# flgL – Flagellar hook-associated protein 3, Escherichia coli

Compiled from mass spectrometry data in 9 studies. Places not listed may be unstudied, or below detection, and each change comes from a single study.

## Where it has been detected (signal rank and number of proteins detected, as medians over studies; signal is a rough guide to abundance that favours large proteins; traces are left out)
biofilm  #870 of 2100 (2 studies, 750 to 990)

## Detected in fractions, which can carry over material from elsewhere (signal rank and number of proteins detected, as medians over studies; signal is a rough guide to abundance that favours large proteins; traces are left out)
cultured cells, extracellular vesicles  #11 of 750 (1 study)

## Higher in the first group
nitroxoline-resistant mutant M7 vs wild type, in Escherichia coli ATCC 25922 grown to early stationary phase in Mueller-Hinton broth: 4× (n=4)

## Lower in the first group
TMN-selected variant TMN_2 vs parental strain, both water controls, in biofilms of Escherichia coli variant TMN_2 derived from strain Ec1655 vs biofilms of Escherichia coli strain Ec1655: 5× (n=4)
TMN-selected variant TMN_1 vs parental strain, both water controls, in biofilms of Escherichia coli variant TMN_1 derived from strain Ec223 vs biofilms of Escherichia coli strain Ec223: 5.9× (n=4)
45 min outgrowth vs stationary phase (0 min), in Escherichia coli K-12 cells growing in LB: quantified only in 0 min (n=2)
90 min outgrowth vs stationary phase (0 min), in Escherichia coli K-12 cells growing in LB: quantified only in 0 min (n=2)
15 min outgrowth vs stationary phase (0 min), in Escherichia coli K-12 cells growing in LB: quantified only in 0 min (n=2)
nitroxoline-resistant mutant M1 vs wild type, in Escherichia coli ATCC 25922 grown to early stationary phase in Mueller-Hinton broth: quantified only in wild type (n=4)
stationary phase (22 h) vs exponential phase (3 h), in Escherichia coli BLR(DE3) cells grown in Luria Bertani broth: 24× (n=5)
tolC ybjP double deletion vs wild type, stationary phase, in Escherichia coli BW25113 cells grown in Mueller Hinton broth, stationary phase: quantified only in WT stationary (n=3)
Resc4 expression vs natural metC expression, in soluble fraction of E. coli delta metC cells grown in minimal medium to stationary phase: quantified only in metC soluble (n=3)
tsp deletion vs wild type, in Escherichia coli K-12 MG1655 cells in late stationary phase LB culture: 4.8× (n=3)

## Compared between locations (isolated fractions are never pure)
outer membrane vesicles vs parent whole bacteria, in Escherichia coli cultured cells: quantified only in OMVs (n=3)